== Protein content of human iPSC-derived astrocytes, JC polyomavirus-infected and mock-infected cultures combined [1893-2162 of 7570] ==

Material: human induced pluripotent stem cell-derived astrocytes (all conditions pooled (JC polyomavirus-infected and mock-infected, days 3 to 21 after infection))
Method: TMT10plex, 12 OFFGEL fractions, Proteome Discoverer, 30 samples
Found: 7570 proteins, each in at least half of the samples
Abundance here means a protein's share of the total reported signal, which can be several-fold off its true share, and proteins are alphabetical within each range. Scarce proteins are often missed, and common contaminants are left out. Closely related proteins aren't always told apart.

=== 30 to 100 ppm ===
gene	description	matched species
ABHD12	Lysophosphatidylserine lipase ABHD12	Homo sapiens
ABLIM1	Actin-binding LIM protein 1	Homo sapiens
ACOT1	Acyl-coenzyme A thioesterase 1	Homo sapiens
ACSL3	Fatty acid CoA ligase Acsl3	Homo sapiens
ADAM10	Disintegrin and metalloproteinase domain-containing protein 10	Homo sapiens
ADAM17	Disintegrin and metalloproteinase domain-containing protein 17	Homo sapiens
AGFG1	Arf-GAP domain and FG repeat-containing protein 1	Homo sapiens
AGO1	Protein argonaute-1	Homo sapiens
AIMP1	Aminoacyl tRNA synthase complex-interacting multifunctional protein 1	Homo sapiens
AKAP9	A-kinase anchor protein 9	Homo sapiens
ALDH1B1	Aldehyde dehydrogenase X, mitochondrial	Homo sapiens
AMPH	Amphiphysin	Homo sapiens
APLP2	Amyloid beta precursor like protein 2	Homo sapiens
APPL2	DCC-interacting protein 13-beta	Homo sapiens
ARHGAP5	Rho GTPase-activating protein 5	Homo sapiens
ARHGEF6	Rho guanine nucleotide exchange factor 6	Homo sapiens
ARL2	ADP-ribosylation factor-like protein 2	Homo sapiens
ASH2L	Set1/Ash2 histone methyltransferase complex subunit ASH2	Homo sapiens
ATP5PF	ATP synthase peripheral stalk subunit F6, mitochondrial	Homo sapiens
ATP6V1H	V-type proton ATPase subunit H	Homo sapiens
ATXN2	Ataxin-2	Homo sapiens
BDH2	Dehydrogenase/reductase SDR family member 6	Homo sapiens
BMP1	Bone morphogenetic protein 1	Homo sapiens
BPHL	Serine hydrolase BPHL	Homo sapiens
BPNT1	3'(2'),5'-bisphosphate nucleotidase 1	Homo sapiens
C11orf58	Chromosome 11 open reading frame 58	Homo sapiens
C19orf53	Leydig cell tumor 10 kDa protein homolog	Homo sapiens
CACNA2D1	Voltage-dependent calcium channel subunit alpha-2/delta-1	Homo sapiens
CAD	Multifunctional protein CAD	Homo sapiens
CAT	Catalase	Homo sapiens
CCDC25	Coiled-coil domain-containing protein 25	Homo sapiens
CD2AP	CD2-associated protein	Homo sapiens
CDC73	Parafibromin	Homo sapiens
CDK11B	Cyclin-dependent kinase 11B	Homo sapiens
CDK5RAP3	CDK5 regulatory subunit-associated protein 3	Homo sapiens
CDK6	Cyclin-dependent kinase 6	Homo sapiens
CHERP	Calcium homeostasis endoplasmic reticulum protein	Homo sapiens
CLNS1A	Methylosome subunit pICln	Homo sapiens
CLUH	Clustered mitochondria protein homolog	Homo sapiens
CNN1	Calponin-1	Homo sapiens
COL6A1	Collagen alpha-1(VI) chain	Homo sapiens
COLGALT2	Procollagen galactosyltransferase 2	Homo sapiens
COPE	Coatomer subunit epsilon	Homo sapiens
COX6B1	Cytochrome c oxidase subunit 6B1	Homo sapiens
CPS1	Carbamoyl-phosphate synthase [ammonia], mitochondrial	Homo sapiens
CRABP2	Cellular retinoic acid-binding protein 2	Homo sapiens
CRIP1	Cysteine-rich protein 1	Homo sapiens
CRK	Adapter molecule crk	Homo sapiens
CRKL	Crk-like protein	Homo sapiens
CSTF2T	Cleavage stimulation factor subunit 2 tau variant	Homo sapiens
CTR9	RNA polymerase-associated protein CTR9 homolog	Homo sapiens
CUL4A	Cullin-4A	Homo sapiens
CYCS	Cytochrome c	Homo sapiens
CZIB	CXXC motif containing zinc binding protein	Homo sapiens
DAP	Death-associated protein 1	Homo sapiens
DDX18	ATP-dependent RNA helicase DDX18	Homo sapiens
DENR	Density-regulated protein	Homo sapiens
DHFR	Dihydrofolate reductase	Homo sapiens
DHRS4	Dehydrogenase/reductase SDR family member 4	Homo sapiens
DLGAP4	Disks large-associated protein 4	Homo sapiens
DNAJC9	DnaJ homolog subfamily C member 9	Homo sapiens
DPCD	Protein DPCD	Homo sapiens
DYNLL1	Dynein light chain 1, cytoplasmic	Homo sapiens
EDC4	Enhancer of mRNA-decapping protein 4	Homo sapiens
EHBP1	EH domain-binding protein 1	Homo sapiens
EIF2B1	Translation initiation factor eIF2B subunit alpha	Homo sapiens
EIF2B2	Translation initiation factor eIF2B subunit beta	Homo sapiens
EIF2B3	Translation initiation factor eIF2B subunit gamma	Homo sapiens
EIF3K	Eukaryotic translation initiation factor 3 subunit K	Homo sapiens
EIF3M	Eukaryotic translation initiation factor 3 subunit M	Homo sapiens
EIF4E	Eukaryotic translation initiation factor 4E	Homo sapiens
EPB41L1	Band 4.1-like protein 1	Homo sapiens
EPN1	Epsin-1	Homo sapiens
ERGIC1	Endoplasmic reticulum-Golgi intermediate compartment protein 1	Homo sapiens
ESYT2	Extended synaptotagmin-2	Homo sapiens
EXOC2	Exocyst complex component 2	Homo sapiens
EXOC3	Exocyst complex component 3	Homo sapiens
EXOC6B	Exocyst complex component 6B	Homo sapiens
EXOC7	Exocyst complex component 7	Homo sapiens
EXOC8	Exocyst complex component 8	Homo sapiens
FARSA	Phenylalanine--tRNA ligase	Homo sapiens
FBN1	Fibrillin-1	Homo sapiens
FDFT1	Squalene synthase	Homo sapiens
FKBP2	Peptidyl-prolyl cis-trans isomerase FKBP2	Homo sapiens
FNDC3B	Fibronectin type III domain-containing protein 3B	Homo sapiens
FZD2	Frizzled-2	Homo sapiens
GAR1	H/ACA ribonucleoprotein complex subunit 1	Homo sapiens
GBE1	1,4-alpha-glucan branching enzyme	Homo sapiens
GCC2	GRIP and coiled-coil domain-containing protein 2	Homo sapiens
GGCX	Vitamin K-dependent gamma-carboxylase	Homo sapiens
GLS	Glutaminase kidney isoform, mitochondrial	Homo sapiens
GMPPB	Mannose-1-phosphate guanylyltransferase catalytic subunit beta	Homo sapiens
GNAI3	Guanine nucleotide-binding protein G(i) subunit alpha-3	Homo sapiens
GNB4	Guanine nucleotide-binding protein subunit beta-4	Homo sapiens
GNE	Bifunctional UDP-N-acetylglucosamine 2-epimerase/N-acetylmannosamine kinase	Homo sapiens
GOLIM4	Golgi integral membrane protein 4	Homo sapiens
GOLM1	Golgi membrane protein 1	Homo sapiens
GPX1	Glutathione peroxidase	Homo sapiens
GPX8	Probable glutathione peroxidase 8	Homo sapiens
GRSF1	G-rich sequence factor 1	Homo sapiens
GSK3B	Glycogen synthase kinase-3 beta	Homo sapiens
GSTM2	Glutathione S-transferase Mu 2	Homo sapiens
GTF3C1	General transcription factor 3C polypeptide 1	Homo sapiens
GTPBP1	GTP-binding protein 1	Homo sapiens
H1-2	Histone H1.2	Homo sapiens
HEATR1	HEAT repeat-containing protein 1	Homo sapiens
HECTD1	E3 ubiquitin-protein ligase HECTD1	Homo sapiens
HERC4	Probable E3 ubiquitin-protein ligase HERC4	Homo sapiens
HIP1	Huntingtin-interacting protein 1	Homo sapiens
HLA-C	HLA class I histocompatibility antigen, C alpha chain	Homo sapiens
HLA-DPB1	HLA class II histocompatibility antigen, DP beta 1 chain	Homo sapiens
HMBS	Hydroxymethylbilane synthase	Homo sapiens
HMGCL	Hydroxymethylglutaryl-CoA lyase, mitochondrial	Homo sapiens
HMGN1	Non-histone chromosomal protein HMG-14	Homo sapiens
HSPA12A	Heat shock 70 kDa protein 12A	Homo sapiens
HSPA13	Heat shock 70 kDa protein 13	Homo sapiens
HTT	Huntingtin	Homo sapiens
IDH3B	Isocitrate dehydrogenase [NAD] subunit beta, mitochondrial	Homo sapiens
IFITM3	Interferon-induced transmembrane protein 3	Homo sapiens
IGFBP2	Insulin-like growth factor-binding protein 2	Homo sapiens
IKBKG	NF-kappa-B essential modulator	Homo sapiens
ILKAP	Integrin-linked kinase-associated serine/threonine phosphatase 2C	Homo sapiens
IQGAP2	Ras GTPase-activating-like protein IQGAP2	Homo sapiens
JUP	Junction plakoglobin	Homo sapiens
Jvgp5	Large T antigen	JC polyomavirus
LCMT1	Leucine carboxyl methyltransferase 1	Homo sapiens
LEMD2	LEM domain-containing protein 2	Homo sapiens
LMF2	Lipase maturation factor 2	Homo sapiens
LRBA	Lipopolysaccharide-responsive and beige-like anchor protein	Homo sapiens
LRRFIP2	Leucine-rich repeat flightless-interacting protein 2	Homo sapiens
LSM2	U6 snRNA-associated Sm-like protein LSm2	Homo sapiens
LSM6	U6 snRNA-associated Sm-like protein LSm6	Homo sapiens
LYPLA1	Acyl-protein thioesterase 1	Homo sapiens
LZIC	Protein LZIC	Homo sapiens
LZTS1	Leucine zipper putative tumor suppressor 1	Homo sapiens
MAD2L1	Mitotic spindle assembly checkpoint protein MAD2A	Homo sapiens
MCTS1	Malignant T-cell-amplified sequence 1	Homo sapiens
MDC1	Mediator of DNA damage checkpoint protein 1	Homo sapiens
MEST	Mesoderm-specific transcript homolog protein	Homo sapiens
MFAP1	Microfibrillar-associated protein 1	Homo sapiens
MICALL1	MICAL-like protein 1	Homo sapiens
MMAB	Corrinoid adenosyltransferase MMAB	Homo sapiens
MOXD1	DBH-like monooxygenase protein 1	Homo sapiens
MRE11	Double-strand break repair protein MRE11	Homo sapiens
MRI1	Methylthioribose-1-phosphate isomerase	Homo sapiens
MRPL1	Large ribosomal subunit protein uL1m	Homo sapiens
MRPL39	Large ribosomal subunit protein mL39	Homo sapiens
MRPS31	Small ribosomal subunit protein mS31	Homo sapiens
MRPS5	Small ribosomal subunit protein uS5m	Homo sapiens
MTA1	Metastasis-associated protein MTA1	Homo sapiens
MXRA5	Matrix-remodeling-associated protein 5	Homo sapiens
MYH11	Myosin-11	Homo sapiens
MYH14	Myosin-14	Homo sapiens
NAA10	N-alpha-acetyltransferase 10	Homo sapiens
NADK2	NAD kinase 2, mitochondrial	Homo sapiens
NCAPG	Condensin complex subunit 3	Homo sapiens
NCDN	Neurochondrin	Homo sapiens
NDUFA2	NADH dehydrogenase [ubiquinone] 1 alpha subcomplex subunit 2	Homo sapiens
NDUFA4	Cytochrome c oxidase subunit NDUFA4	Homo sapiens
NDUFB5	NADH dehydrogenase [ubiquinone] 1 beta subcomplex subunit 5, mitochondrial	Homo sapiens
NDUFS2	NADH dehydrogenase [ubiquinone] iron-sulfur protein 2, mitochondrial	Homo sapiens
NDUFV2	NADH dehydrogenase [ubiquinone] flavoprotein 2, mitochondrial	Homo sapiens
NHERF2	Na(+)/H(+) exchange regulatory cofactor NHE-RF2	Homo sapiens
NIT1	Deaminated glutathione amidase	Homo sapiens
NIT2	Omega-amidase NIT2	Homo sapiens
NME1	Nucleoside diphosphate kinase A	Homo sapiens
NOC2L	Nucleolar complex protein 2 homolog	Homo sapiens
NOP2	28S rRNA (cytosine(4447)-C(5))-methyltransferase	Homo sapiens
NOS1AP	Carboxyl-terminal PDZ ligand of neuronal nitric oxide synthase protein	Homo sapiens
NRAS	GTPase NRas	Homo sapiens
NRDC	Nardilysin	Homo sapiens
NRP1	Neuropilin	Homo sapiens
NUDCD3	NudC domain-containing protein 3	Homo sapiens
NUP160	Nuclear pore complex protein Nup160	Homo sapiens
NUTF2	Nuclear transport factor 2	Homo sapiens
OSTF1	Osteoclast-stimulating factor 1	Homo sapiens
P3H3	Prolyl 3-hydroxylase 3	Homo sapiens
PALM2AKAP2	PALM2-AKAP2 fusion protein	Homo sapiens
PBRM1	Protein polybromo-1	Homo sapiens
PDP1	[Pyruvate dehydrogenase [acetyl-transferring]]-phosphatase 1, mitochondrial	Homo sapiens
PDS5A	Sister chromatid cohesion protein PDS5 homolog A	Homo sapiens
PDXK	Pyridoxal kinase	Homo sapiens
PFDN6	Prefoldin subunit 6	Homo sapiens
PHF5A	PHD finger-like domain-containing protein 5A	Homo sapiens
PIP4K2C	Phosphatidylinositol 5-phosphate 4-kinase type-2 gamma	Homo sapiens
PIPOX	Peroxisomal sarcosine oxidase	Homo sapiens
PLPBP	Pyridoxal phosphate homeostasis protein	Homo sapiens
POLDIP3	Polymerase delta-interacting protein 3	Homo sapiens
PPP1R21	Protein phosphatase 1 regulatory subunit 21	Homo sapiens
PPT1	Palmitoyl-protein hydrolase 1	Homo sapiens
PRKAA1	5'-AMP-activated protein kinase catalytic subunit alpha-1	Homo sapiens
PRKAG1	5'-AMP-activated protein kinase subunit gamma-1	Homo sapiens
PRKRA	Interferon-inducible double-stranded RNA-dependent protein kinase activator A	Homo sapiens
PRP4K	Serine/threonine-protein kinase PRP4 homolog	Homo sapiens
PRPF3	U4/U6 small nuclear ribonucleoprotein Prp3	Homo sapiens
PRPH	Peripherin	Homo sapiens
PRRC1	Protein PRRC1	Homo sapiens
PTCD3	Small ribosomal subunit protein mS39	Homo sapiens
PURA	Transcriptional activator protein Pur-alpha	Homo sapiens
PXN	Paxillin	Homo sapiens
PYCR2	Pyrroline-5-carboxylate reductase 2	Homo sapiens
QDPR	Dihydropteridine reductase	Homo sapiens
RAB5A	Ras-related protein Rab-5A	Homo sapiens
RBBP7	Histone-binding protein RBBP7	Homo sapiens
RBM10	RNA-binding protein 10	Homo sapiens
RBM12B	RNA-binding protein 12B	Homo sapiens
RBMS1	RNA-binding motif, single-stranded-interacting protein 1	Homo sapiens
RFC2	Replication factor C subunit 2	Homo sapiens
RFC4	Replication factor C subunit 4	Homo sapiens
RHEB	GTP-binding protein Rheb	Homo sapiens
RNMT	mRNA cap guanine-N(7) methyltransferase	Homo sapiens
RPAP3	RNA polymerase II-associated protein 3	Homo sapiens
RPF2	Ribosome production factor 2 homolog	Homo sapiens
RPLP1	Large ribosomal subunit protein P1	Homo sapiens
RRP12	RRP12-like protein	Homo sapiens
RRS1	Ribosome biogenesis regulatory protein homolog	Homo sapiens
RTCA	RNA 3'-terminal phosphate cyclase	Homo sapiens
SACM1L	Phosphatidylinositol-3-phosphatase SAC1	Homo sapiens
SARM1	NAD(+) hydrolase SARM1	Homo sapiens
SCAF8	SR-related and CTD-associated factor 8	Homo sapiens
SCAMP1	Secretory carrier-associated membrane protein 1	Homo sapiens
SCPEP1	Retinoid-inducible serine carboxypeptidase	Homo sapiens
SEC24B	Protein transport protein Sec24B	Homo sapiens
SEH1L	Nucleoporin SEH1	Homo sapiens
SH3GLB2	Endophilin-B2	Homo sapiens
SKIC8	Superkiller complex protein 8	Homo sapiens
SLC1A5	Neutral amino acid transporter B(0)	Homo sapiens
SLC25A20	Mitochondrial carnitine/acylcarnitine carrier protein	Homo sapiens
SLC7A5	Large neutral amino acids transporter small subunit 1	Homo sapiens
SLIRP	SRA stem-loop-interacting RNA-binding protein, mitochondrial	Homo sapiens
SMOC2	SPARC-related modular calcium-binding protein 2	Homo sapiens
SMU1	WD40 repeat-containing protein SMU1	Homo sapiens
SNTB1	Beta-1-syntrophin	Homo sapiens
SNX30	Sorting nexin-30	Homo sapiens
SORBS1	Sorbin and SH3 domain-containing protein 1	Homo sapiens
SPEN	Msx2-interacting protein	Homo sapiens
SRPRA	Signal recognition particle receptor subunit alpha	Homo sapiens
SRSF11	Serine/arginine-rich splicing factor 11	Homo sapiens
SSR4	Translocon-associated protein subunit delta	Homo sapiens
STAG2	Cohesin subunit SA-2	Homo sapiens
STAT2	Signal transducer and activator of transcription 2	Homo sapiens
STRN	Striatin	Homo sapiens
SUPT6H	Transcription elongation factor SPT6	Homo sapiens
SYMPK	Symplekin	Homo sapiens
TANC1	Protein TANC1	Homo sapiens
TBL1XR1	F-box-like/WD repeat-containing protein TBL1XR1	Homo sapiens
TEX2	Testis-expressed protein 2	Homo sapiens
TGOLN2	Trans-Golgi network integral membrane protein 2	Homo sapiens
TJP2	Tight junction protein 2	Homo sapiens
TOM1L2	TOM1-like protein 2	Homo sapiens
TPX2	Targeting protein for Xklp2	Homo sapiens
TSNAX	Translin-associated protein X	Homo sapiens
TTC1	Tetratricopeptide repeat protein 1	Homo sapiens
UBE2D2	Ubiquitin-conjugating enzyme E2 D2	Homo sapiens
UBE3A	Ubiquitin-protein ligase E3A	Homo sapiens
UBE4B	Ubiquitin conjugation factor E4 B	Homo sapiens
UBQLN2	Ubiquilin-2	Homo sapiens
UMPS	Uridine 5'-monophosphate synthase	Homo sapiens
UQCRB	Cytochrome b-c1 complex subunit 7	Homo sapiens
USP10	Ubiquitin carboxyl-terminal hydrolase 10	Homo sapiens
USP39	Ubiquitin carboxyl-terminal hydrolase 39	Homo sapiens
VCPIP1	Deubiquitinating protein VCPIP1	Homo sapiens
VLDLR	Very low-density lipoprotein receptor	Homo sapiens
VPS4A	Vacuolar protein sorting-associated protein 4A	Homo sapiens
WBP11	WW domain-binding protein 11	Homo sapiens
WDR26	WD repeat-containing protein 26	Homo sapiens
XPC	DNA repair protein complementing XP-C cells	Homo sapiens
XRN2	5'-3' exoribonuclease 2	Homo sapiens
YTHDF2	YTH domain-containing family protein 2	Homo sapiens
ZC3H18	Zinc finger CCCH domain-containing protein 18	Homo sapiens